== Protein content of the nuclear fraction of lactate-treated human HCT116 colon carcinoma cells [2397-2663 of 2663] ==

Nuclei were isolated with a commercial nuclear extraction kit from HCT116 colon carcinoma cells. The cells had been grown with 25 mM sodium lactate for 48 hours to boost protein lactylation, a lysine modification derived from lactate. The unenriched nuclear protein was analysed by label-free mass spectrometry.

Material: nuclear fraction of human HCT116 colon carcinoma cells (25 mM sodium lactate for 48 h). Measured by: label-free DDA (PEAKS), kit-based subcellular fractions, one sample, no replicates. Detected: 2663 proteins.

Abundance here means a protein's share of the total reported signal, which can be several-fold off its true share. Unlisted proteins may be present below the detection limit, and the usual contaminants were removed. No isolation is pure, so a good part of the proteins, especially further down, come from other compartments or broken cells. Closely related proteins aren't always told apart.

  BID – BH3-interacting domain death agonist — 2 ppm, known location: cytoplasm and mitochondrion
  HPSE – Heparanase — 2 ppm, known location: lysosome and secreted
  SMARCAD1 – SWI/SNF-related matrix-associated actin-dependent regulator of chromatin subfamily A containing DEAD/H box 1 — 2 ppm, known location: nucleus and chromosome
  ACSF3 – Malonate--CoA ligase ACSF3, mitochondrial — 2 ppm, known location: mitochondrion
  MRPS12 – Small ribosomal subunit protein uS12m — 2 ppm, known location: mitochondrion
  POMGNT2 – Protein O-linked-mannose beta-1,4-N-acetylglucosaminyltransferase 2 — 2 ppm, known location: endoplasmic reticulum
  STK10 – Serine/threonine-protein kinase 10 — 2 ppm, known location: cell membrane
  DNAJC2 – DnaJ homolog subfamily C member 2 — 1.9 ppm, known location: nucleus and cytoplasm
  WRN – Bifunctional 3'-5' exonuclease/ATP-dependent helicase WRN — 1.9 ppm, known location: nucleus and nucleolus
  ALG6 – Dolichyl pyrophosphate Man9GlcNAc2 alpha-1,3-glucosyltransferase — 1.9 ppm, known location: endoplasmic reticulum
  TRIOBP – TRIO and F-actin-binding protein — 1.9 ppm, known location: nucleus and cytoplasm
  KIF2C – Kinesin-like protein KIF2C — 1.9 ppm, known location: cytoplasm and cytoskeleton
  PDAP1 – 28 kDa heat- and acid-stable phosphoprotein — 1.9 ppm
  CAPZA2 – F-actin-capping protein subunit alpha-2 — 1.9 ppm
  TMEM223 – Transmembrane protein 223 — 1.9 ppm, known location: mitochondrion
  TRIM38 – E3 ubiquitin-protein ligase TRIM38 — 1.9 ppm, known location: cytoplasm
  ZNHIT1 – Zinc finger HIT domain-containing protein 1 — 1.9 ppm, known location: nucleus
  ALG12 – Dol-P-Man:Man(7)GlcNAc(2)-PP-Dol alpha-1,6-mannosyltransferase — 1.9 ppm, known location: endoplasmic reticulum
  MORC3 – MORC family CW-type zinc finger protein 3 — 1.9 ppm, known location: nucleus and nucleoplasm
  DHX36 – ATP-dependent DNA/RNA helicase DHX36 — 1.8 ppm, known location: nucleus and cytoplasm
  TMUB1 – Transmembrane and ubiquitin-like domain-containing protein 1 — 1.8 ppm, known location: membrane and postsynaptic cell membrane
  EIF3K – Eukaryotic translation initiation factor 3 subunit K — 1.8 ppm, known location: nucleus and cytoplasm
  GOSR1 – Golgi SNAP receptor complex member 1 — 1.8 ppm, known location: Golgi
  DEGS1 – Sphingolipid delta(4)-desaturase DES1 — 1.8 ppm, known location: mitochondrion and endoplasmic reticulum
  ATF7 – Cyclic AMP-dependent transcription factor ATF-7 — 1.8 ppm, known location: nucleus and nucleoplasm
  TONSL – Tonsoku-like protein — 1.8 ppm, known location: nucleus and chromosome
  ELMO3 – Engulfment and cell motility protein 3 — 1.8 ppm, known location: cytoplasm
  ANKRD17 – Ankyrin repeat domain-containing protein 17 — 1.8 ppm, known location: cytoplasm and nucleus
  UBR5 – E3 ubiquitin-protein ligase UBR5 — 1.8 ppm, known location: nucleus and cytoplasm
  MRS2 – Magnesium transporter MRS2 homolog, mitochondrial — 1.8 ppm, known location: mitochondrion
  TEFM – Transcription elongation factor, mitochondrial — 1.8 ppm, known location: mitochondrion
  LMAN2L – VIP36-like protein — 1.8 ppm, known location: endoplasmic reticulum and Golgi
  KDM3A – Lysine-specific demethylase 3A — 1.8 ppm, known location: cytoplasm and nucleus
  FAM83F – Protein FAM83F — 1.8 ppm, known location: cell membrane
  TXLNA – Alpha-taxilin — 1.8 ppm
  UBE2G2 – Ubiquitin-conjugating enzyme E2 G2 — 1.8 ppm, known location: endoplasmic reticulum and lipid droplet
  GET3 – ATPase GET3 — 1.8 ppm, known location: cytoplasm and endoplasmic reticulum
  RDH14 – Retinol dehydrogenase 14 — 1.7 ppm
  NELFCD – Negative elongation factor C/D — 1.7 ppm, known location: nucleus
  CHD1L – Chromodomain-helicase-DNA-binding protein 1-like — 1.7 ppm, known location: nucleus and chromosome
  RTN3 – Reticulon-3 — 1.7 ppm, known location: endoplasmic reticulum and Golgi
  TOM1 – Target of Myb1 membrane trafficking protein — 1.7 ppm, known location: cytoplasm and endosome membrane
  CIB1 – Calcium and integrin-binding protein 1 — 1.7 ppm, known location: membrane and cell membrane
  SCYL1 – N-terminal kinase-like protein — 1.7 ppm, known location: cytoplasm and cytoskeleton
  INO80 – Chromatin-remodeling ATPase INO80 — 1.7 ppm, known location: cytoplasm and nucleus
  FLII – Protein flightless-1 homolog — 1.7 ppm, known location: nucleus and cytoplasm
  TSPAN14 – Tetraspanin-14 — 1.7 ppm, known location: cell membrane
  WWP2 – NEDD4-like E3 ubiquitin-protein ligase WWP2 — 1.7 ppm, known location: nucleus
  UXS1 – UDP-glucuronic acid decarboxylase 1 — 1.7 ppm, known location: Golgi
  ANKZF1 – tRNA endonuclease ANKZF1 — 1.7 ppm, known location: cytoplasm
  GALNT2 – Polypeptide N-acetylgalactosaminyltransferase 2 — 1.7 ppm, known location: Golgi and secreted
  PRKCD – Protein kinase C delta type — 1.6 ppm, known location: cytoplasm and perinuclear region
  JCAD – Junctional cadherin 5-associated protein — 1.6 ppm, known location: cell junction and adherens junction
  CASZ1 – Zinc finger protein castor homolog 1 — 1.6 ppm, known location: nucleus
  AHDC1 – Transcription factor Gibbin — 1.6 ppm, known location: nucleus and chromosome
  NRDE2 – Nuclear exosome regulator NRDE2 — 1.6 ppm, known location: nucleus and nucleolus
  UBE2M – NEDD8-conjugating enzyme Ubc12 — 1.6 ppm
  CARM1 – Histone-arginine methyltransferase CARM1 — 1.6 ppm, known location: nucleus and cytoplasm
  PRR14 – Proline-rich protein 14 — 1.6 ppm, known location: chromosome and nucleus
  SUPT3H – Transcription initiation protein SPT3 homolog — 1.6 ppm, known location: nucleus
  RAB5A – Ras-related protein Rab-5A — 1.6 ppm, known location: cell membrane and early endosome membrane
  MED11 – Mediator of RNA polymerase II transcription subunit 11 — 1.5 ppm, known location: nucleus
  RINT1 – RAD50-interacting protein 1 — 1.5 ppm, known location: cytoplasm and endoplasmic reticulum
  HMGN4 – High mobility group nucleosome-binding domain-containing protein 4 — 1.5 ppm, known location: nucleus
  RHBDD1 – Rhomboid-related protein 4 — 1.5 ppm, known location: endoplasmic reticulum and mitochondrion
  NUMB – Protein numb homolog — 1.5 ppm, known location: cell membrane and endosome membrane
  ALG9 – Alpha-1,2-mannosyltransferase ALG9 — 1.5 ppm, known location: endoplasmic reticulum
  TBL1XR1 – F-box-like/WD repeat-containing protein TBL1XR1 — 1.5 ppm, known location: nucleus
  FAM76B – Protein FAM76B — 1.5 ppm, known location: nucleus
  POLG2 – DNA polymerase subunit gamma-2 — 1.5 ppm, known location: mitochondrion
  CDK7 – Cyclin-dependent kinase 7 — 1.5 ppm, known location: nucleus and cytoplasm
  DDX19B – ATP-dependent RNA helicase DDX19B — 1.5 ppm, known location: cytoplasm and nucleus
  EHD2 – EH domain-containing protein 2 — 1.5 ppm, known location: cell membrane and membrane
  NT5DC2 – 5'-nucleotidase domain-containing protein 2 — 1.5 ppm, known location: cytoplasm
  BAG6 – Large proline-rich protein BAG6 — 1.5 ppm, known location: cytoplasm and cytosol
  OMA1 – Metalloendopeptidase OMA1, mitochondrial — 1.5 ppm, known location: mitochondrion
  PUS1 – Pseudouridylate synthase 1 homolog — 1.5 ppm, known location: mitochondrion and nucleus
  CPNE8 – Copine-8 — 1.5 ppm
  PRC1 – Protein regulator of cytokinesis 1 — 1.5 ppm, known location: nucleus and cytoplasm
  EIF2B4 – Translation initiation factor eIF2B subunit delta — 1.4 ppm, known location: cytoplasm and cytosol
  CNPY3 – Protein canopy homolog 3 — 1.4 ppm, known location: endoplasmic reticulum
  EHF – ETS homologous factor — 1.4 ppm, known location: nucleus
  PDE12 – 2',5'-phosphodiesterase 12 — 1.4 ppm, known location: mitochondrion
  CCDC186 – Coiled-coil domain-containing protein 186 — 1.4 ppm
  SFMBT1 – Scm-like with four MBT domains protein 1 — 1.4 ppm, known location: nucleus
  GULP1 – PTB domain-containing engulfment adapter protein 1 — 1.4 ppm, known location: cytoplasm
  PRPS1 – Ribose-phosphate pyrophosphokinase 1 — 1.4 ppm
  PRPS2 – Ribose-phosphate pyrophosphokinase 2 — 1.4 ppm
  VPS45 – Vacuolar protein sorting-associated protein 45 — 1.4 ppm, known location: Golgi and endosome membrane
  PLAU – Urokinase-type plasminogen activator — 1.4 ppm, known location: secreted
  SLC30A9 – Proton-coupled zinc antiporter SLC30A9, mitochondrial — 1.4 ppm, known location: mitochondrion and nucleus
  LIMS1 – LIM and senescent cell antigen-like-containing domain protein 1 — 1.4 ppm, known location: cell junction and focal adhesion
  POLR1D – DNA-directed RNA polymerases I and III subunit RPAC2 — 1.3 ppm, known location: nucleus and nucleolus
  YIPF6 – Protein YIPF6 — 1.3 ppm, known location: Golgi
  HMG20B – SWI/SNF-related matrix-associated actin-dependent regulator of chromatin subfamily E member 1-related — 1.3 ppm, known location: nucleus and chromosome
  WRAP53 – Telomerase Cajal body protein 1 — 1.3 ppm, known location: nucleus and cajal body
  YEATS2 – YEATS domain-containing protein 2 — 1.3 ppm, known location: nucleus
  PIP4K2C – Phosphatidylinositol 5-phosphate 4-kinase type-2 gamma — 1.3 ppm, known location: endoplasmic reticulum and cytoplasm
  MRPL55 – Large ribosomal subunit protein mL55 — 1.3 ppm, known location: mitochondrion
  SETD3 – Actin-histidine N-methyltransferase — 1.3 ppm, known location: cytoplasm and nucleus
  PHF8 – Histone lysine demethylase PHF8 — 1.3 ppm, known location: nucleus and nucleolus
  IST1 – IST1 homolog — 1.3 ppm, known location: cytoplasmic vesicle and cytoplasm
  UACA – Uveal autoantigen with coiled-coil domains and ankyrin repeats — 1.3 ppm, known location: nucleus and cytoplasm
  PKN2 – Serine/threonine-protein kinase N2 — 1.3 ppm, known location: cytoplasm and nucleus
  ZNF146 – Zinc finger protein OZF — 1.2 ppm, known location: nucleus
  APLP2 – Amyloid beta precursor like protein 2 — 1.2 ppm, known location: cell membrane and nucleus
  UBN2 – Ubinuclein-2 — 1.2 ppm
  MEPCE – 7SK snRNA methylphosphate capping enzyme — 1.2 ppm, known location: nucleus
  DNAJC7 – DnaJ homolog subfamily C member 7 — 1.2 ppm, known location: cytoplasm and nucleus
  PHF21A – PHD finger protein 21A — 1.2 ppm, known location: nucleus
  RAVER1 – Ribonucleoprotein PTB-binding 1 — 1.2 ppm, known location: nucleus and cytoplasm
  KDM6B – Lysine-specific demethylase 6B — 1.2 ppm, known location: nucleus
  SNRNP48 – U11/U12 small nuclear ribonucleoprotein 48 kDa protein — 1.2 ppm, known location: nucleus
  SAFB2 – Scaffold attachment factor B2 — 1.2 ppm, known location: cytoplasm and nucleus
  SLC1A1 – Excitatory amino acid transporter 3 — 1.2 ppm, known location: cell membrane and apical cell membrane
  SAR1A – Small COPII coat GTPase SAR1A — 1.2 ppm, known location: endoplasmic reticulum and Golgi
  BZW2 – eIF5-mimic protein 1 — 1.2 ppm, known location: cytoplasm
  GOLGA2 – Golgin subfamily A member 2 — 1.2 ppm, known location: Golgi and endoplasmic reticulum
  CUX2 – Homeobox protein cut-like 2 — 1.2 ppm, known location: nucleus
  PRR12 – Proline-rich protein 12 — 1.2 ppm, known location: nucleus and postsynaptic density
  MTG2 – Mitochondrial ribosome-associated GTPase 2 — 1.2 ppm, known location: mitochondrion
  RXRA – Retinoic acid receptor RXR-alpha — 1.2 ppm, known location: nucleus and cytoplasm
  FMR1 – Fragile X messenger ribonucleoprotein 1 — 1.2 ppm, known location: cytoplasm and cytoplasmic ribonucleoprotein granule
  CWC25 – Pre-mRNA-splicing factor CWC25 homolog — 1.1 ppm, known location: nucleus
  ICMT – Protein-S-isoprenylcysteine O-methyltransferase — 1.1 ppm, known location: endoplasmic reticulum
  MMAB – Corrinoid adenosyltransferase MMAB — 1.1 ppm, known location: mitochondrion
  CUL2 – Cullin-2 — 1.1 ppm, known location: nucleus
  MAN2A1 – Alpha-mannosidase 2 — 1.1 ppm, known location: Golgi
  PRKCA – Protein kinase C alpha type — 1.1 ppm, known location: cytoplasm and cell membrane
  SLC27A6 – Long-chain fatty acid transport protein 6 — 1.1 ppm, known location: cell membrane and sarcolemma
  SACM1L – Phosphatidylinositol-3-phosphatase SAC1 — 1.1 ppm, known location: endoplasmic reticulum and Golgi
  VWA8 – von Willebrand factor A domain-containing protein 8 — 1.1 ppm, known location: mitochondrion and peroxisome
  MRPS10 – Small ribosomal subunit protein uS10m — 1.1 ppm, known location: mitochondrion
  HSBP1 – Heat shock factor-binding protein 1 — 1 ppm, known location: nucleus
  INF2 – Inverted formin-2 — 1 ppm, known location: cytoplasm and perinuclear region
  SLK – STE20-like serine/threonine-protein kinase — 1 ppm, known location: cytoplasm
  PARS2 – Probable proline--tRNA ligase, mitochondrial — 1 ppm, known location: mitochondrion
  PDCD10 – Programmed cell death protein 10 — 1 ppm, known location: cytoplasm and Golgi
  LANCL1 – Glutathione S-transferase LANCL1 — 1 ppm, known location: cytoplasm and cell membrane
  SPIN2B – Spindlin-2B — 1 ppm, known location: nucleus
  SPIN2A – Spindlin-2A — 1 ppm, known location: nucleus
  ACAD11 – Acyl-CoA dehydrogenase family member 11 — 1 ppm, known location: peroxisome and mitochondrion
  SUMF2 – Inactive C-alpha-formylglycine-generating enzyme 2 — 1 ppm, known location: endoplasmic reticulum
  BNIP1 – Vesicle transport protein SEC20 — 1 ppm, known location: endoplasmic reticulum and mitochondrion
  UBE2E1 – Ubiquitin-conjugating enzyme E2 E1 — 1 ppm, known location: nucleus
  HMCN1 – Hemicentin-1 — 1 ppm, known location: secreted and extracellular space
  SEC23B – Protein transport protein Sec23B — 1 ppm, known location: cytoplasmic vesicle and copii-coated vesicle membrane
  ZNF48 – Zinc finger protein 48 — 1 ppm, known location: nucleus
  XRCC4 – DNA repair protein XRCC4 — 1 ppm, known location: nucleus and chromosome
  RHOBTB3 – Rho-related BTB domain-containing protein 3 — 0.99 ppm, known location: Golgi
  CEBPZOS – Protein CEBPZOS — 0.99 ppm, known location: mitochondrion
  GSPT2 – Eukaryotic peptide chain release factor GTP-binding subunit ERF3B — 0.96 ppm, known location: cytoplasm
  GSPT1 – Eukaryotic peptide chain release factor GTP-binding subunit ERF3A — 0.96 ppm
  EXOC8 – Exocyst complex component 8 — 0.95 ppm, known location: cytoplasm and perinuclear region
  ZC3HC1 – Zinc finger C3HC-type protein 1 — 0.95 ppm, known location: nucleus
  P3H1 – Prolyl 3-hydroxylase 1 — 0.94 ppm, known location: endoplasmic reticulum and secreted
  PTCD1 – Pentatricopeptide repeat-containing protein 1, mitochondrial — 0.94 ppm, known location: mitochondrion
  BRPF3 – Bromodomain and PHD finger-containing protein 3 — 0.94 ppm, known location: nucleus
  PIPSL – Putative PIP5K1A and PSMD4-like protein — 0.93 ppm, known location: cytoplasm
  SAMHD1 – Deoxynucleoside triphosphate triphosphohydrolase SAMHD1 — 0.92 ppm, known location: nucleus and chromosome
  LAMB3 – Laminin subunit beta-3 — 0.91 ppm, known location: secreted and extracellular space
  MRM1 – rRNA methyltransferase 1, mitochondrial — 0.91 ppm, known location: mitochondrion
  SETD1A – Histone-lysine N-methyltransferase SETD1A — 0.89 ppm, known location: nucleus and chromosome
  MTG1 – Mitochondrial ribosome-associated GTPase 1 — 0.89 ppm, known location: mitochondrion
  CNN2 – Calponin-2 — 0.89 ppm
  CDKN2AIP – CDKN2A-interacting protein — 0.88 ppm, known location: nucleus and nucleoplasm
  CISD3 – CDGSH iron-sulfur domain-containing protein 3, mitochondrial — 0.87 ppm, known location: mitochondrion
  CAMSAP1 – Calmodulin-regulated spectrin-associated protein 1 — 0.87 ppm, known location: cytoplasm and cytoskeleton
  EXOC2 – Exocyst complex component 2 — 0.87 ppm, known location: midbody and midbody ring
  IQGAP2 – Ras GTPase-activating-like protein IQGAP2 — 0.85 ppm
  NEMF – Ribosome quality control complex subunit NEMF — 0.83 ppm, known location: cytoplasm and cytosol
  ARL6IP4 – ADP-ribosylation factor-like protein 6-interacting protein 4 — 0.83 ppm, known location: nucleus and nucleolus
  SPINDOC – Spindlin interactor and repressor of chromatin-binding protein — 0.83 ppm, known location: nucleus and chromosome
  AGO2 – Protein argonaute-2 — 0.82 ppm, known location: cytoplasm and p-body
  MAD1L1 – Mitotic spindle assembly checkpoint protein MAD1 — 0.82 ppm, known location: nucleus and chromosome
  MRPS15 – Small ribosomal subunit protein uS15m — 0.82 ppm, known location: mitochondrion
  ACAD10 – Acyl-CoA dehydrogenase family member 10 — 0.82 ppm
  DDX28 – Probable ATP-dependent RNA helicase DDX28 — 0.81 ppm, known location: nucleus and mitochondrion
  LONP2 – Lon protease homolog 2, peroxisomal — 0.8 ppm, known location: peroxisome
  AGPAT1 – 1-acyl-sn-glycerol-3-phosphate acyltransferase alpha — 0.8 ppm, known location: endoplasmic reticulum
  ZNF668 – Zinc finger protein 668 — 0.8 ppm, known location: nucleus
  LCLAT1 – Lysocardiolipin acyltransferase 1 — 0.79 ppm, known location: endoplasmic reticulum
  SMURF2 – E3 ubiquitin-protein ligase SMURF2 — 0.79 ppm, known location: nucleus and cytoplasm
  ARHGAP26 – Rho GTPase-activating protein 26 — 0.79 ppm, known location: endosome membrane and cytoplasm
  C3orf38 – Uncharacterized protein C3orf38 — 0.77 ppm
  TRIM26 – Tripartite motif-containing protein 26 — 0.77 ppm, known location: cytoplasm and nucleus
  ABI2 – Abl interactor 2 — 0.76 ppm, known location: cytoplasm and nucleus
  TNFAIP2 – Tumor necrosis factor alpha-induced protein 2 — 0.75 ppm
  RCOR3 – REST corepressor 3 — 0.74 ppm, known location: nucleus
  MTNAP1 – Mitochondrial nucleoid-associated protein 1 — 0.74 ppm, known location: mitochondrion
  MIEF1 – Mitochondrial ribosome and complex I assembly factor AltMIEF1 — 0.73 ppm, known location: mitochondrion
  MAPT – Microtubule-associated protein tau — 0.73 ppm, known location: cytoplasm and cytosol
  TRIM33 – E3 ubiquitin-protein ligase TRIM33 — 0.72 ppm, known location: nucleus
  MRPS16 – Small ribosomal subunit protein bS16m — 0.72 ppm, known location: mitochondrion
  YJU2 – Splicing factor YJU2 — 0.72 ppm, known location: nucleus
  CXXC1 – CXXC-type zinc finger protein 1 — 0.72 ppm, known location: nucleus
  CYFIP2 – Cytoplasmic FMR1-interacting protein 2 — 0.71 ppm, known location: cytoplasm and nucleus
  C18orf21 – UPF0711 protein C18orf21 — 0.71 ppm
  DPM3 – Dolichol-phosphate mannosyltransferase subunit 3 — 0.69 ppm, known location: endoplasmic reticulum
  LACTB – Serine beta-lactamase-like protein LACTB, mitochondrial — 0.68 ppm, known location: mitochondrion
  LARP4B – La-related protein 4B — 0.68 ppm, known location: cytoplasm and cytosol
  AGAP1 – Arf-GAP with GTPase, ANK repeat and PH domain-containing protein 1 — 0.66 ppm, known location: cytoplasm
  OSBPL5 – Oxysterol-binding protein-related protein 5 — 0.65 ppm, known location: endoplasmic reticulum
  ATP6V1D – V-type proton ATPase subunit D — 0.63 ppm, known location: membrane and cytoplasmic vesicle
  HSD17B7 – 3-keto-steroid reductase/17-beta-hydroxysteroid dehydrogenase 7 — 0.63 ppm, known location: endoplasmic reticulum
  C2CD2 – C2 domain-containing protein 2 — 0.63 ppm, known location: membrane
  DOCK9 – Dedicator of cytokinesis protein 9 — 0.62 ppm, known location: endomembrane system
  RPAP3 – RNA polymerase II-associated protein 3 — 0.62 ppm
  GEMIN8 – Gem-associated protein 8 — 0.62 ppm, known location: nucleus and gem
  CRIPT – Cysteine-rich PDZ-binding protein — 0.61 ppm, known location: cytoplasm and synapse
  SENP1 – Sentrin-specific protease 1 — 0.61 ppm, known location: nucleus and cytoplasm
  FASTKD2 – FAST kinase domain-containing protein 2, mitochondrial — 0.6 ppm, known location: mitochondrion
  KAT8 – Histone acetyltransferase KAT8 — 0.59 ppm, known location: nucleus and chromosome
  PARP2 – Poly [ADP-ribose] polymerase 2 — 0.58 ppm, known location: nucleus and chromosome
  APOBEC3F – DNA dC->dU-editing enzyme APOBEC-3F — 0.58 ppm, known location: cytoplasm and p-body
  SRGAP2 – SLIT-ROBO Rho GTPase-activating protein 2 — 0.58 ppm, known location: cell membrane and cell projection
  SOX9 – Transcription factor SOX-9 — 0.58 ppm, known location: nucleus
  MAGED2 – Melanoma-associated antigen D2 — 0.57 ppm
  RAB12 – Ras-related protein Rab-12 — 0.57 ppm, known location: recycling endosome membrane and lysosome
  DOCK7 – Dedicator of cytokinesis protein 7 — 0.57 ppm, known location: cell projection and axon
  PCM1 – Pericentriolar material 1 protein — 0.57 ppm, known location: cytoplasm and cytoskeleton
  GGCX – Vitamin K-dependent gamma-carboxylase — 0.56 ppm, known location: endoplasmic reticulum
  ISCU – Iron-sulfur cluster assembly enzyme ISCU — 0.56 ppm, known location: mitochondrion and cytoplasm
  FZD6 – Frizzled-6 — 0.55 ppm, known location: membrane and cell membrane
  MPDU1 – Mannose-P-dolichol utilization defect 1 protein — 0.55 ppm, known location: membrane
  SLC4A1AP – Kanadaptin — 0.55 ppm, known location: nucleus and cytoplasm
  CLASP1 – CLIP-associating protein 1 — 0.55 ppm, known location: cytoplasm and cytoskeleton
  DGAT1 – Diacylglycerol O-acyltransferase 1 — 0.54 ppm, known location: endoplasmic reticulum
  INPP5K – Inositol polyphosphate 5-phosphatase K — 0.53 ppm, known location: endoplasmic reticulum and cytoplasm
  DPCD – Protein DPCD — 0.53 ppm
  NF2 – Merlin — 0.53 ppm, known location: cell projection and filopodium membrane
  POMK – Protein O-mannose kinase — 0.52 ppm, known location: endoplasmic reticulum
  YAF2 – YY1-associated factor 2 — 0.52 ppm, known location: nucleus
  NCAPH – Condensin complex subunit 2 — 0.51 ppm, known location: nucleus and cytoplasm
  LPCAT2 – Lysophosphatidylcholine acyltransferase 2 — 0.5 ppm, known location: endoplasmic reticulum and Golgi
  SPECC1 – Cytospin-B — 0.5 ppm, known location: nucleus and membrane
  MAP7D1 – MAP7 domain-containing protein 1 — 0.47 ppm, known location: cytoplasm and cytoskeleton
  NDFIP1 – NEDD4 family-interacting protein 1 — 0.47 ppm, known location: endosome membrane and Golgi
  TRIM24 – Transcription intermediary factor 1-alpha — 0.45 ppm, known location: nucleus and cytoplasm
  PAIP1 – Polyadenylate-binding protein-interacting protein 1 — 0.45 ppm, known location: cytoplasm
  MBIP – MAP3K12-binding inhibitory protein 1 — 0.45 ppm, known location: nucleus and cytoplasm
  BOK – Bcl-2-related ovarian killer protein — 0.44 ppm, known location: mitochondrion and endoplasmic reticulum
  POLR3A – DNA-directed RNA polymerase III subunit RPC1 — 0.42 ppm, known location: nucleus and cytoplasm
  CHPF – Chondroitin sulfate synthase 2 — 0.42 ppm, known location: Golgi and cytoplasm
  TRAPPC3 – Trafficking protein particle complex subunit 3 — 0.42 ppm, known location: Golgi and endoplasmic reticulum
  EIF2B5 – Translation initiation factor eIF2B subunit epsilon — 0.41 ppm, known location: cytoplasm and cytosol
  SMAD1 – Mothers against decapentaplegic homolog 1 — 0.41 ppm, known location: cytoplasm and nucleus
  WBP2 – WW domain-binding protein 2 — 0.4 ppm, known location: cytoplasm and nucleus
  RANBP9 – Ran-binding protein 9 — 0.39 ppm, known location: cytoplasm and nucleus
  VTI1A – Vesicle transport through interaction with t-SNAREs homolog 1A — 0.39 ppm, known location: cytoplasmic vesicle and Golgi
  SCFD2 – Sec1 family domain-containing protein 2 — 0.38 ppm
  CNOT9 – CCR4-NOT transcription complex subunit 9 — 0.37 ppm, known location: nucleus and cytoplasm
  NOTCH2 – Neurogenic locus notch homolog protein 2 — 0.35 ppm, known location: cell membrane and nucleus
  SMAD5 – Mothers against decapentaplegic homolog 5 — 0.33 ppm, known location: cytoplasm and nucleus
  LOXL2 – Lysyl oxidase homolog 2 — 0.33 ppm, known location: secreted and extracellular space
  ELP3 – Elongator complex protein 3 — 0.32 ppm, known location: cytoplasm and nucleus
  HNRNPA1L2 – Heterogeneous nuclear ribonucleoprotein A1-like 2 — 0.29 ppm, known location: nucleus and cytoplasm
  ZNF217 – Zinc finger protein 217 — 0.28 ppm, known location: nucleus
  MARK2 – Serine/threonine-protein kinase MARK2 — 0.23 ppm, known location: cell membrane and cytoplasm
  ITPR1 – Inositol 1,4,5-trisphosphate-gated calcium channel ITPR1 — 0.23 ppm, known location: endoplasmic reticulum and cytoplasmic vesicle
  TRIP13 – Pachytene checkpoint protein 2 homolog — 0.2 ppm
  TXLNG – Gamma-taxilin — 0.17 ppm, known location: nucleus and cytoplasm
  PURB – Transcriptional regulator protein Pur-beta — 0.17 ppm, known location: nucleus
  SH3PXD2B – SH3 and PX domain-containing protein 2B — 0.17 ppm, known location: cytoplasm and cell projection
  NAA25 – N-alpha-acetyltransferase 25, NatB auxiliary subunit — 0.16 ppm, known location: cytoplasm
  OSBPL11 – Oxysterol-binding protein-related protein 11 — 0.13 ppm, known location: late endosome membrane and Golgi
  OSBPL10 – Oxysterol-binding protein-related protein 10 — 0.13 ppm, known location: cytoplasm and cytoskeleton